## Protein content of native adult zebrafish heart ventricles

Ventricles were collected from adult wild-type zebrafish and pooled without any decellularization treatment. These served as the untreated reference in a study that built an SDS-based decellularization protocol to enrich the cardiac extracellular matrix.

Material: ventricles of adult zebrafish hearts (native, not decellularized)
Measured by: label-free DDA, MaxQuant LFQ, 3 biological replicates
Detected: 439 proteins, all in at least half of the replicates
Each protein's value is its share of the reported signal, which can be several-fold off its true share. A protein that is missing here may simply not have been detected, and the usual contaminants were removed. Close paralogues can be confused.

Rank	Gene	Protein name	Abundance (ppm)	Detected in
1	vmhcl	Myosin heavy chain 7-like	160000	3/3
2	mb	Myoglobin	140000	3/3
3	actc1a	Actin, alpha, cardiac muscle 1a	60000	3/3
4	ba2	Hemoglobin subunit beta-2	58000	3/3
5	cmlc1	Cardiac myosin light chain-1	33000	3/3
6	atp5b	ATP synthase subunit beta	33000	3/3
7	hbaa1	Novel alpha-globin	31000	3/3
8	atp5a1	ATP synthase subunit alpha	20000	3/3
9	myl7	Myosin light chain 2 Mlc2a	20000	3/3
10	ttna	Titin a	17000	3/3
11	tpm4a	Tropomyosin 4a	15000	3/3
12	ttnb	Titin, tandem duplicate 1	14000	3/3
13	apoa1b	Apolipoprotein A-Ib	12000	3/3
14	mdh2	Malate dehydrogenase	11000	3/3
15	slc25a5	Solute carrier family 25 (mitochondrial carrier	11000	3/3
16	desma	Desm protein	11000	3/3
17	apoa2	Apolipoprotein A-II	11000	3/3
18	zgc:153409	Histone H4	9800	3/3
19	idh2	Isocitrate dehydrogenase	8000	3/3
20	aco2	Aconitate hydratase, mitochondrial	7800	3/3
21	vmhc	Ventricular myosin heavy chain	7300	3/3
22	actn2b	Actinin, alpha 2b	7100	3/3
23	aldoaa	Fructose-bisphosphate aldolase	6300	3/3
24	gapdh	Glyceraldehyde-3-phosphate dehydrogenase	6200	3/3
25	got2a	Aspartate aminotransferase, mitochondrial	6100	3/3
26	si:dkey-261m9.6	Histone H2B	5900	3/3
27	ldhba	L-lactate dehydrogenase B-A chain	5700	3/3
28	ckma	Creatine kinase, muscle a	5400	3/3
29	pgk1	Phosphoglycerate kinase	5400	3/3
30	mybpc3	Myosin-binding protein C, cardiac	5000	3/3
31	pygmb	Alpha-1,4 glucan phosphorylase	4800	3/3
32	OTTDARP00000002008	Novel protein similar to zebrafish hemoglobin alpha-adult 1 (Hbaa1)	4600	2/3
33	tfa	Serotransferrin	4500	3/3
34	ckmt2b	Creatine kinase, mitochondrial 2 (Sarcomeric)	4000	3/3
35	vdac2	Vdac2 protein	3700	3/3
36	zgc:92880	Zgc:92880 protein	3700	3/3
37	h2az2a	Histone H2A.V	3600	3/3
38	apobb.1	Apolipoprotein Bb, tandem duplicate 1	3500	3/3
39	mdh1aa	Malate dehydrogenase	3300	3/3
40	acadvl	Acyl-Coenzyme A dehydrogenase, very long chain	3200	3/3
41	got1	Aspartate aminotransferase	3200	3/3
42	LOC402880	LOC402880 protein	3100	3/3
43	atp5h	ATP synthase subunit d, mitochondrial	3100	3/3
44	atp2a2a	Calcium-transporting ATPase	2900	3/3
45	eno3	Enolase 1, (Alpha)	2700	3/3
46	pdhb	Pyruvate dehydrogenase (Lipoamide) beta	2700	3/3
47	atp1a1a.1	Sodium/potassium-transporting ATPase subunit alpha	2700	3/3
48	fabp3	Fatty acid-binding protein 3, muscle and heart	2700	3/3
49	spna2	Spectrin alpha, non-erythrocytic 1	2700	3/3
50	A0A0R4IGQ8	Myomesin 1b	2700	3/3
51	uqcrc2b	Ubiquinol-cytochrome c reductase core protein 2b	2600	3/3
52	eno1a	Enolase 1a, (alpha)	2500	3/3
53	si:ch211-5k11.6	Si:xx-by187g17.5 protein	2400	3/3
54	atp5o	ATP synthase oligomycin sensitivity conferral protein	2300	3/3
55	ppiab	Peptidyl-prolyl cis-trans isomerase	2200	3/3
56	cs	Citrate synthase, mitochondrial	2200	3/3
57	nnt	Nicotinamide nucleotide transhydrogenase	2100	3/3
58	actba	Actin, cytoplasmic 1	2100	3/3
59	pkma	Pyruvate kinase	2100	3/3
60	vdac3	Voltage-dependent anion channel 3	2000	3/3
61	acsl1b	Long-chain-fatty-acid--CoA ligase	2000	3/3
62	hk1	Hexokinase 1	2000	3/3
63	glud1b	Glutamate dehydrogenase 1b	2000	3/3
64	flnca	Filamin C, gamma a (actin-binding protein 280)	2000	3/3
65	apoa1a	Apolipoprotein A-Ia	1900	3/3
66	hadhb	Hydroxyacyl-Coenzyme A dehydrogenase/3-ketoacyl-Coenzyme A thiolase/enoyl-Coenzyme A hydratase (Trifunctional protein), beta subunit	1900	3/3
67	tpi1b	Triosephosphate isomerase B	1900	3/3
68	etfa	Electron transfer flavoprotein subunit alpha	1900	3/3
69	tnni1b	Troponin I type 1b (skeletal, slow)	1900	3/3
70	cyc	Cytochrome c	1800	3/3
71	tnnt2a	Cardiac troponin T	1800	3/3
72	hadhaa	Hadha protein	1700	3/3
73	got2b	Aspartate aminotransferase	1700	3/3
74	zgc:56235	Non-selective voltage-gated ion channel VDAC3	1700	3/3
75	hspb1	Heat shock protein, alpha-crystallin-related, 1	1700	3/3
76	acat1	Acetyl-CoA acetyltransferase, mitochondrial	1600	3/3
77	atp5f1	ATP synthase, H+ transporting, mitochondrial F0 complex, subunit b, isoform 1	1500	3/3
78	sptb	Spectrin beta chain	1500	3/3
79	myh6	Myosin, heavy chain 6, cardiac muscle, alpha	1500	3/3
80	nme2b.2	Nucleoside diphosphate kinase	1500	3/3
81	pgam2	Phosphoglycerate mutase	1500	3/3
82	calm1a	Calmodulin	1500	3/3
83	atp5l	ATP synthase, H+-transporting, mitochondrial F0 complex, subunit g	1500	3/3
84	cox6c	Si:ch211-239j9.2 protein	1400	3/3
85	aldoab	Fructose-bisphosphate aldolase	1400	3/3
86	cox5b2	Cytochrome c oxidase subunit Vb 2	1400	3/3
87	aldh2.2	Aldh2b protein	1300	3/3
88	slc25a12	Solute carrier family 25 (aspartate/glutamate carrier), member 12	1300	3/3
89	cox5ab	Cytochrome c oxidase subunit Vab	1300	3/3
90	ogdha	Oxoglutarate (alpha-ketoglutarate) dehydrogenase a (lipoamide)	1300	3/3
91	aldh6a1	Aldehyde dehydrogenase 6 family, member A1	1300	3/3
92	krt8	Keratin, type II cytoskeletal 8	1200	3/3
93	srl	Sarcalumenin	1200	3/3
94	A0A2R9YJH5	Creatine kinase, mitochondrial 2a (sarcomeric)	1200	3/3
95	hadhab	Hydroxyacyl-CoA dehydrogenase trifunctional multienzyme complex subunit alpha b	1200	3/3
96	atp5j	ATP synthase-coupling factor 6, mitochondrial	1200	3/3
97	si:ch1073-139a18.1	Nicotinamide nucleotide transhydrogenase 2	1100	3/3
98	sucla2	Succinate--CoA ligase	1100	3/3
99	ak1	Adenylate kinase isoenzyme 1	1100	3/3
100	cahz	Carbonic anhydrase	1000	3/3
101	atp5ib	ATP synthase membrane subunit eb	1000	3/3
102	hspa8	Heat shock cognate 71 kDa protein	1000	3/3
103	pcca	Propionyl-CoA carboxylase alpha chain, mitochondrial	1000	3/3
104	acaa2	Acetyl-CoA acyltransferase 2	1000	3/3
105	ywhaba	14-3-3 protein beta/alpha-A	990	3/3
106	ldha	L-lactate dehydrogenase A chain	970	3/3
107	pccb	Propionyl-CoA carboxylase subunit beta	920	3/3
108	ndufs1	INO80 complex subunit D-B	900	3/3
109	crip2l	Cysteine-rich protein 2-like	890	3/3
110	uqcrfs1	Cytochrome b-c1 complex subunit Rieske, mitochondrial	890	3/3
111	pdha1a	Pyruvate dehydrogenase E1 component subunit alpha	880	3/3
112	decr1		880	3/3
113	fgb	Fibrinogen beta chain	870	3/3
114	immt	MICOS complex subunit MIC60	870	3/3
115	si:ch211-236l14.3	Carnitine palmitoyltransferase 1Ab (liver)	850	3/3
116	atp5c1	ATP synthase subunit gamma	850	3/3
117	dlat	Acetyltransferase component of pyruvate dehydrogenase complex	850	3/3
118	eef1a	Elongation factor 1-alpha	850	3/3
119	tuba8l4	Tubulin alpha chain	840	3/3
120	gstp1	Glutathione S-transferase pi	820	3/3
121	eci1	Dci protein	810	3/3
122	A0A2R8Q8V8		800	3/3
123	mdh1ab	Malate dehydrogenase	800	3/3
124	aldocb	Fructose-bisphosphate aldolase C-B	800	3/3
125	ahnak	AHNAK nucleoprotein	790	3/3
126	anxa6	Annexin	780	3/3
127	serpina1	Serpina1 protein	770	3/3
128	hadh	Hydroxyacyl-CoA dehydrogenase	770	3/3
129	ubb	Ubiquitin B	770	3/3
130	ba1	Hemoglobin subunit beta-1	770	2/3
131	tubb4b	Tubulin beta chain	760	3/3
132	sorbs2a	Sorbin and SH3 domain-containing 2a	750	3/3
133	prdx2	Peroxiredoxin 2	750	3/3
134	dlst	Uncharacterized protein	740	3/3
135	hibadhb	3-hydroxyisobutyrate dehydrogenase	740	3/3
136	pgam1a	Phosphoglycerate mutase	740	3/3
137	etfb	Electron transfer flavoprotein subunit beta	740	3/3
138	A0A0R4IGX4	Troponin I4a	740	3/3
139	csrp3	Cysteine and glycine-rich protein 3 (cardiac LIM protein)	720	3/3
140	gstk1	Glutathione S-transferase kappa	700	3/3
141	LOC402883	LOC402883 protein	700	3/3
142	slc25a3b	Solute carrier family 25 (mitochondrial carrier	690	3/3
143	fgg	Fgg protein	680	3/3
144	fga	Fibrinogen alpha chain	670	3/3
145	serpina10a	Serpin peptidase inhibitor, clade A (alpha-1 antiproteinase, antitrypsin), member 10a	670	3/3
146	uqcrc1	Ubiquinol-cytochrome c reductase core protein I	660	3/3
147	gpia	Glucose-6-phosphate isomerase	660	3/3
148	uqcrc2a	Ubiquinol-cytochrome c reductase core protein 2a	650	3/3
149	a2ml	Alpha-2 macroglobulin-like protein	640	3/3
150	pgm1	Phosphoglucomutase 1	630	3/3
151	hspd1	Heat shock 60 protein 1	620	3/3
152	tnnc1a	Cardiac troponin C	620	3/3
153	tbc1d20	TBC1 domain family, member 20	610	3/3
154	aifm1	Apoptosis-inducing factor, mitochondrion-associated 1	600	3/3
155	hsd17b10	Hsd17b10 protein	590	3/3
156	fhl1a	Four and a half LIM domains protein 1	590	3/3
157	aldh2.1	Aldehyde dehydrogenase 2	580	3/3
158	echs1	Echs1 protein	570	3/3
159	ckbb	Brain-subtype creatine kinase	570	3/3
160	ces2	Carboxylic ester hydrolase	550	3/3
161	bcat2	Branched-chain-amino-acid aminotransferase	540	3/3
162	acadm	Acyl-Coenzyme A dehydrogenase, C-4 to C-12 straight chain	540	3/3
163	cox7a2l	Cytochrome c oxidase subunit 7A2-like, mitochondrial	540	3/3
164	gpib	Glucose-6-phosphate isomerase	530	3/3
165	hspb11	Heat shock protein beta-11	520	3/3
166	h3f3a/zgc:113984	Histone H3.3	510	3/3
167	myoz2b	Myozenin 2b	510	3/3
168	vtg1	Vitellogenin 1	510	3/3
169	cyc1	Cyc1 protein	500	3/3
170	hspa9	Heat shock protein 9	500	3/3
171	hsp90a.1	Heat shock protein HSP 90-alpha 1	500	3/3
172	zgc:162944	Uncharacterized protein LOC569993	490	3/3
173	mtch2	Mitochondrial carrier homolog 2	490	3/3
174	c1qbp	Zgc:110137 protein	490	3/3
175	gstm	Glutathione S-transferase M	490	3/3
176	ldb3a	LIM domain binding 3a	490	3/3
177	ivd	Isovaleryl Coenzyme A dehydrogenase	480	3/3
178	cfl1	Cofilin 1	480	3/3
179	sod2	Superoxide dismutase	470	3/3
180	eci2	Enoyl-CoA delta isomerase 2	470	3/3
181	sdhb	Succinate dehydrogenase [ubiquinone] iron-sulfur subunit, mitochondrial	470	3/3
182	pfkmb	ATP-dependent 6-phosphofructokinase	460	3/3
183	phb	Prohibitin	460	3/3
184	ighv1-4	Immunoglobulin heavy variable 1-4	450	3/3
185	prdx3	Prdx3 protein	450	3/3
186	fabp11a	Fatty acid-binding protein 11a	440	3/3
187	c3a.1	Complement component c3a, duplicate 1	430	3/3
188	si:ch211-270n8.1	Si:ch211-270n8.1	430	3/3
189	uqcr10	Ubiquinol-cytochrome c reductase, complex III subunit X	430	3/3
190	vdac1	Vdac1 protein	430	3/3
191	ndufv2	NADH:ubiquinone oxidoreductase core subunit V2	420	3/3
192	fh	Fumarate hydratase, mitochondrial	420	3/3
193	apoa4b.1	Apolipoprotein A-IV b, tandem duplicate 1	420	3/3
194	dldh	Dihydrolipoyl dehydrogenase	420	3/3
195	cox6b1	Cytochrome c oxidase subunit	420	3/3
196	hspe1	Heat shock 10 protein 1	410	3/3
197	uqcrb	Cytochrome b-c1 complex subunit 7	410	3/3
198	crp3	Pentaxin	400	3/3
199	plecb	Plectin b	400	3/3
200	bckdha	2-oxoisovalerate dehydrogenase subunit alpha	390	3/3
201	atp1b1a	Sodium/potassium-transporting ATPase subunit beta	390	3/3
202	fkbp1aa	Peptidylprolyl isomerase	390	3/3
203	si:ch73-55i23.1	Si:ch73-55i23.1	390	3/3
204	cox6b2	Cytochrome c oxidase subunit	390	3/3
205	zgc:153887	Zgc:153887 protein	390	3/3
206	p4hb	Protein disulfide-isomerase	380	3/3
207	hsdl2	Hydroxysteroid dehydrogenase-like protein 2	380	3/3
208	mut	Methylmalonyl CoA mutase	380	3/3
209	popdc1	Popeye domain-containing protein 1	380	3/3
210	nampta	Nicotinamide phosphoribosyltransferase a	380	3/3
211	arhgdia	Arhgdia protein	380	3/3
212	micos13	MICOS complex subunit MIC13	370	3/3
213	slc25a11	Mitochondrial 2-oxoglutarate/malate carrier protein	370	3/3
214	slc8a1a	Slc8a1a protein	360	3/3
215	col6a3	Collagen, type VI, alpha 3	350	3/3
216	agla	Amylo-alpha-1, 6-glucosidase, 4-alpha-glucanotransferase a	350	3/3
217	atp1a3b	Sodium/potassium-transporting ATPase subunit alpha	350	3/3
218	ndufs3	NADH dehydrogenase (Ubiquinone) Fe-S protein 3, (NADH-coenzyme Q reductase)	340	3/3
219	lamc1	Laminin subunit gamma-1	340	3/3
220	cp	Ceruloplasmin	340	3/3
221	ywhabl	Tyrosine 3-monooxygenase/tryptophan 5-monooxygenase activation protein, beta polypeptide like	340	3/3
222	col6a1	Collagen, type VI, alpha 1	340	3/3
223	ndufa10	NADH dehydrogenase [ubiquinone] 1 alpha subcomplex subunit 10, mitochondrial	340	3/3
224	zgc:56493	Thioredoxin	330	3/3
225	mccc1	LOC792190 protein	330	3/3
226	idh3a	Isocitrate dehydrogenase	330	3/3
227	prdx5	Peroxiredoxin 5	330	3/3
228	A0A0G2L1F5	Spectrin beta chain	330	3/3
229	sdha	Succinate dehydrogenase [ubiquinone] flavoprotein subunit, mitochondrial	330	3/3
230	pfkpb	ATP-dependent 6-phosphofructokinase	320	3/3
231	aldh7a1	Aldehyde dehydrogenase 7 family, member A1	320	3/3
232	ugp2a	UTP--glucose-1-phosphate uridylyltransferase	320	3/3
233	zgc:154046	Carnitine O-acetyltransferase	310	3/3
234	gapdh-2	Glyceraldehyde-3-phosphate dehydrogenase 2	310	3/3
235	pdlim5b	PDZ and LIM domain 5b	300	3/3
236	anxa13	Annexin	300	3/3
237	slc2a1b	Solute carrier family 2 (facilitated glucose transporter), member 1b	300	3/3
238	suclg1	Succinate--CoA ligase	300	3/3
239	etfdh	Electron transfer flavoprotein dehydrogenase	290	3/3
240	gb:co360592	NADH:ubiquinone oxidoreductase subunit B4	290	3/3
241	CR847973.1	Myomesin 2a	290	3/3
242	mccc2	Methylcrotonoyl-Coenzyme A carboxylase 2 (Beta)	290	3/3
243	fetub	Fetuin B	290	3/3
244	gpx1a	Glutathione peroxidase	290	3/3
245	ndrg4	NDRG family member 4	280	3/3
246	ywhae1	Tyrosine 3-monooxygenase/tryptophan 5-monooxygenase activation protein, epsilon polypeptide 1	280	3/3
247	slc4a1a	Anion exchange protein	280	3/3
248	cdh2	Cadherin-2	270	3/3
249	mvp	Major vault protein	270	3/3
250	cavin2b	Zgc:92231	270	3/3
251	hpx	Hemopexin	270	3/3
252	h2afy2	Core histone macro-H2A	260	3/3
253	ank3b	Ankyrin 3b	260	3/3
254	helb	Helicase (DNA) B	260	2/3
255	gdi2	Rab GDP dissociation inhibitor	260	3/3
256	msna	Moesin a	260	3/3
257	anxa2a	Annexin	250	3/3
258	gatd3	Glutamine amidotransferase-like class 1 domain-containing protein 3, mitochondrial	250	3/3
259	ndufa9a	Ndufa9 protein	250	3/3
260	clic4	Chloride intracellular channel protein	250	3/3
261	krt94	Zgc:153629 protein	250	3/3
262	gstr1	Glutathione S-transferase rho	240	3/3
263	hsp90ab1	Heat shock protein HSP 90-beta	240	3/3
264	idh3b	Isocitrate dehydrogenase	240	3/3
265	phb2a	Prohibitin 2	240	3/3
266	prdx6	Novel protein (Zgc:73360)	240	3/3
267	gyg1a	Glycogenin 1	230	3/3
268	acads	Acyl-CoA dehydrogenase short chain	230	3/3
269	col1a2	Procollagen type I alpha 2 chain	230	3/3
270	A0A0R4IP30	Sorbin and SH3 domain-containing 1	230	3/3
271	myh9b	Myosin, heavy chain 9b, non-muscle	230	3/3
272	ctnna1	Catenin alpha-1	230	3/3
273	vclb	Vinculin b	220	3/3
274	coq8a	Atypical kinase COQ8A, mitochondrial	220	3/3
275	anp32a	Acidic leucine-rich nuclear phosphoprotein 32 family member A	220	3/3
276	hsc70	Heat shock cognate 70	220	3/3
277	me3	Malic enzyme	220	3/3
278	tpd52l2b	Tumor protein D52-like 2b	210	3/3
279	ptrfb	Caveolae-associated protein 1b	210	3/3
280	ran	GTP-binding nuclear protein Ran	210	3/3
281	ndufa13	NADH dehydrogenase [ubiquinone] 1 alpha subcomplex subunit 13	210	3/3
282	hspa5	Heat shock protein 5	210	3/3
283	ndufs2	NADH:ubiquinone oxidoreductase core subunit S2	210	3/3
284	fhl2a	Four and a half LIM domains 2a	200	3/3
285	aldh9a1a	4-trimethylaminobutyraldehyde dehydrogenase A	200	3/3
286	aldh4a1	Delta-1-pyrroline-5-carboxylate dehydrogenase, mitochondrial	200	3/3
287	me2	Malic enzyme	200	3/3
288	sfxn3	Sideroflexin	200	3/3
289	rplp2	Ribosomal protein, large P2	200	3/3
290	A0A0R4IWD0	LIM domain-binding 3b	200	3/3
291	popdc2	Popeye domain-containing 2	200	3/3
292	nit2	Omega-amidase NIT2	190	3/3
293	cox7a1	Cytochrome c oxidase subunit 7A1, mitochondrial	190	3/3
294	rpl12	Rpl12 protein	190	3/3
295	ahcy	Adenosylhomocysteinase	190	3/3
296	fn1b	Fibronectin 1b	190	3/3
297	eef2l2	Eukaryotic translation elongation factor 2b	190	3/3
298	cast	Calpastatin	180	3/3
299	rps8	Small ribosomal subunit protein eS8	180	3/3
300	ctnnb1	Catenin beta-1	180	3/3
301	anp32e	Acidic leucine-rich nuclear phosphoprotein 32 family member E	170	3/3
302	esyt1b	Extended synaptotagmin-like protein 1b	170	3/3
303	si:ch211-212c13.8	Si:ch211-212c13.8	170	3/3
304	col6a2	Collagen, type VI, alpha 2	170	3/3
305	ndufv1	NADH dehydrogenase [ubiquinone] flavoprotein 1, mitochondrial	170	3/3
306	ddt	D-dopachrome tautomerase	160	3/3
307	tufm	Elongation factor Tu	160	3/3
308	cfb	Complement factor B	160	3/3
309	zgc:171927	Zgc:171927 protein	160	3/3
310	rplp0	Large ribosomal subunit protein uL10	160	3/3
311	apoba	Apolipoprotein Ba	160	3/3
312	park7	Parkinson disease protein 7 homolog	160	3/3
313	rps5	40S ribosomal protein S5	160	3/3
314	pkmb	Pyruvate kinase	160	3/3
315	add3a	Add3a protein	160	3/3
316	timm13	Mitochondrial import inner membrane translocase subunit Tim13	160	3/3
317	rps9	Ribosomal protein S9	160	3/3
318	A0A2R8Q7M1	Lysosome membrane protein 2 isoform X1	150	3/3
319	mt-nd1	NADH-ubiquinone oxidoreductase chain 1	150	3/3
320	rps3	Ribosomal protein S3	150	3/3
321	dhrs1	Dehydrogenase/reductase (SDR family) member 1	150	3/3
322	ralba	V-ral simian leukemia viral oncogene homolog Ba (ras-related)	150	3/3
323	A0A0R4IBQ7	Coagulation factor VIII, procoagulant component	150	3/3
324	tuba8l2	Tubulin alpha chain	150	3/3
325	ndufs8a	NADH dehydrogenase (Ubiquinone) Fe-S protein 8, (NADH-coenzyme Q reductase)	150	3/3
326	ppiaa	Peptidyl-prolyl cis-trans isomerase	140	2/3
327	MLC3SM	Myosin light chain alkali, smooth-muscle isoform	140	3/3
328	vcp	Transitional endoplasmic reticulum ATPase	140	3/3
329	dhrs2	Dehydrogenase/reductase (SDR family) member 4	140	3/3
330	psme1	Proteasome activator complex subunit 1	140	3/3
331	myl9b	Myosin, light chain 9b, regulatory	140	3/3
332	c3a.2	Complement component C3-1	140	3/3
333	suclg2	Succinate-CoA ligase subunit beta	130	3/3
334	arvcfb	ARVCF, delta catenin family member b	130	3/3
335	acadl	Acadl protein	130	3/3
336	rps25	Small ribosomal subunit protein eS25	130	3/3
337	ndufs4	NADH dehydrogenase (Ubiquinone) Fe-S protein 4, (NADH-coenzyme Q reductase)	130	2/3
338	aldh1a2	Aldehyde dehydrogenase 1 family, member A2	130	3/3
339	rpl4	Ribosomal protein L4	130	3/3
340	rpsa	Small ribosomal subunit protein uS2	120	3/3
341	mt-co2	Cytochrome c oxidase subunit 2	120	3/3
342	A0A2R8QK05	Uncharacterized protein	120	2/3
343	dbt	Dihydrolipoamide acetyltransferase component of pyruvate dehydrogenase complex	120	3/3
344	pgd	6-phosphogluconate dehydrogenase, decarboxylating	120	3/3
345	cyb5r1	NADH-cytochrome b5 reductase	120	3/3
346	hspb7	Heat shock protein family, member 7 (cardiovascular)	120	3/3
347	A0A0R4IUE2	NADH:ubiquinone oxidoreductase subunit V3	120	3/3
348	acadsb	Zgc:162918 protein	120	3/3
349	krt18	Keratin, type I cytoskeletal 18	120	3/3
350	hnrnpaba	Heterogeneous nuclear ribonucleoprotein A/Ba	110	3/3
351	fundc2	FUN14 domain-containing protein 2	110	3/3
352	lama4	Laminin, alpha 4	110	3/3
353	LOC100330353	Plakophilin 3b	110	3/3
354	eef1g	Elongation factor 1-gamma	110	3/3
355	A0A2R8QKL9	Transglutaminase 1 like 1	110	3/3
356	acss1	Acetyl-coenzyme A synthetase	110	3/3
357	rpl23a	Ribosomal protein L23a	110	2/3
358	uba1	Ubiquitin-like modifier activating enzyme 1	110	3/3
359	tgm2b	Protein-glutamine gamma-glutamyltransferase	110	3/3
360	nppa	Atrial natriuretic factor	100	3/3
361	hspb2	Heat shock protein, alpha-crystallin-related, b2	100	3/3
362	ndufb9	Ndufb9 protein	100	3/3
363	acad9	Im:7141484 protein	100	3/3
364	anxa11a	Annexin	98	3/3
365	hnrnpabb	Heterogeneous nuclear ribonucleoprotein A/Bb	97	3/3
366	pygb	Alpha-1,4 glucan phosphorylase	94	3/3
367	dynll1	Dynein light chain	92	3/3
368	npepps	Aminopeptidase	88	3/3
369	hprt1	Hypoxanthine phosphoribosyltransferase	87	3/3
370	spna2	Spectrin alpha, non-erythrocytic 1	87	3/3
371	adsl	Adenylosuccinate lyase	84	2/3
372	naca	Nascent polypeptide-associated complex subunit alpha	83	3/3
373	ndufs7	NADH:ubiquinone oxidoreductase core subunit S7	82	3/3
374	flncb	Filamin C, gamma b (actin-binding protein 280)	80	3/3
375	ces3	Carboxylic ester hydrolase	79	3/3
376	acad8	Acad8 protein	79	3/3
377	lmnb2	Lamin B2	79	3/3
378	clic2	Chloride intracellular channel protein	79	3/3
379	cltcb	Clathrin heavy chain	79	3/3
380	rpl7a	Ribosomal protein L7a	78	3/3
381	rps19	Ribosomal protein S19	78	3/3
382	ndufb5	NADH dehydrogenase (Ubiquinone) 1 beta subcomplex 5	76	3/3
383	si:dkey-11e23.4	Acyl-CoA thioesterase 20	76	3/3
384	rpl7	Ribosomal protein L7	75	2/3
385	eppk1	Epiplakin 1	75	3/3
386	gnb1	Guanine nucleotide-binding protein G(I)/G(S)/G(T) subunit beta-1	75	3/3
387	glrx3	Glutaredoxin 3	74	3/3
388	cpne1	Copine I	74	3/3
389	khdrbs1a	Khdrbs1 protein	74	3/3
390	anxa4	Annexin	73	3/3
391	ndufa7	NADH:ubiquinone oxidoreductase subunit A7	73	2/3
392	pcmt	Protein-L-isoaspartate(D-aspartate) O-methyltransferase	72	2/3
393	add1	adducin 1 (Alpha)	72	2/3
394	fam162b	Protein FAM162B	69	3/3
395	rps4x	Small ribosomal subunit protein eS4	69	3/3
396	cpt2	Carnitine O-palmitoyltransferase 2, mitochondrial	67	3/3
397	pdhx	Dihydrolipoamide acetyltransferase component of pyruvate dehydrogenase complex	67	2/3
398	ndufb10	NADH dehydrogenase (Ubiquinone) 1 beta subcomplex, 10	66	2/3
399	setb	Setb protein	65	2/3
400	hmgb2b	High mobility group box 2b	65	2/3
401	cct2	Chaperonin containing TCP1, subunit 2 (Beta)	65	3/3
402	synm	Synemin, intermediate filament protein	65	3/3
403	rpl24	Large ribosomal subunit protein eL24	65	3/3
404	hp1bp3	Heterochromatin protein 1,-binding protein 3	63	3/3
405	fahd2a	Fumarylacetoacetate hydrolase domain-containing 2A	62	3/3
406	ndufa5	NADH:ubiquinone oxidoreductase subunit A5	62	3/3
407	auh	AU RNA binding protein/enoyl-Coenzyme A hydratase	61	3/3
408	ppa1b	Ppa1 protein	61	3/3
409	nexn	Nexn protein	61	3/3
410	cyb5r3	NADH-cytochrome b5 reductase	61	3/3
411	gsna	Gelsolin a	60	3/3
412	rplp1	Ribosomal protein, large, P1	60	3/3
413	anxa3b	Annexin	59	3/3
414	sh3bgr	SH3 domain-binding glutamate-rich protein	59	3/3
415	vwf	von Willebrand factor	58	3/3
416	vat1	Synaptic vesicle membrane protein VAT-1 homolog	57	3/3
417	cat	Catalase	55	3/3
418	vcla	Vinculin a	55	3/3
419	rap1b	Ras-related protein Rap-1b	52	3/3
420	retsat	All-trans-retinol 13,14-reductase	51	3/3
421	psma8	Proteasome subunit alpha type	50	2/3
422	pebp1	Phosphatidylethanolamine-binding protein 1	48	2/3
423	isoc2	Isochorismatase domain-containing protein 2	47	3/3
424	ppp1cb	Serine/threonine-protein phosphatase	46	2/3
425	nars	Asparaginyl-tRNA synthetase	43	2/3
426	blvrb	Zgc:91854 protein	42	3/3
427	ahsg1	Fetuin-A	41	3/3
428	afg3l2	AFG3-like AAA ATPase 2	39	2/3
429	histh1l1	Histone H1	37	2/3
430	adss1	Adenylosuccinate synthetase isozyme 1	36	2/3
431	mt-nd2	NADH-ubiquinone oxidoreductase chain 2	36	2/3
432	gars	Glycyl-tRNA synthetase	34	3/3
433	arpc4	Actin-related protein 2/3 complex subunit 4	33	3/3
434	prkar2aa	Prkar2aa protein	33	3/3
435	wdr1	WD repeat domain 1	29	2/3
436	cmpk	UMP-CMP kinase	28	2/3
437	ndufa12	NADH dehydrogenase [ubiquinone] 1 alpha subcomplex subunit 12	22	2/3
438	lama5	Laminin alpha 5	22	2/3
439	letm1	Mitochondrial proton/calcium exchanger protein	21	2/3

Sarcomeric proteins (ventricular myosin heavy chains, cardiac actin, myosin light chains, titin) and mitochondrial energy enzymes such as the ATP synthase subunits lead the list, as expected for working cardiac muscle. Hemoglobins, myoglobin, serotransferrin and apolipoproteins are also prominent, partly reflecting blood held in the ventricle.